**SODA Superoxide dismutase [Mn], mitochondrial in Oryza sativa**

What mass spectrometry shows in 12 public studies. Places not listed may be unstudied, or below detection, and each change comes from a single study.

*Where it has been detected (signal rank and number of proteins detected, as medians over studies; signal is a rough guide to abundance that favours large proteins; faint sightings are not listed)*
- seedling: #190 of 4200 (1 study)
- cultured cells: #180 of 1900 (1 study)
- seed: #310 of 6000 (1 study)
- shoot (Oryza sativa with Rhizoctonia solani): #360 of 4300 (1 study)
- leaf: #300 of 2900 (7 studies, 120 to 2400)
- shoot: #380 of 4300 (1 study)
- leaf (Oryza sativa with Schizotetranychus oryzae): #240 of 510 (1 study)
- anther: #490 of 1700 (1 study)
- leaf (Oryza sativa with Magnaporthe oryzae): #770 of 2300 (1 study)

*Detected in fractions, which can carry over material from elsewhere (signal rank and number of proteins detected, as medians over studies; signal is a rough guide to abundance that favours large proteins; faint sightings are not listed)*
- mature grain, starch granules: #100 of 1200 (1 study)

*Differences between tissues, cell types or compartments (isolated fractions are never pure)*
- seed vs leaf — Oryza sativa — 3.2-fold higher (n=3)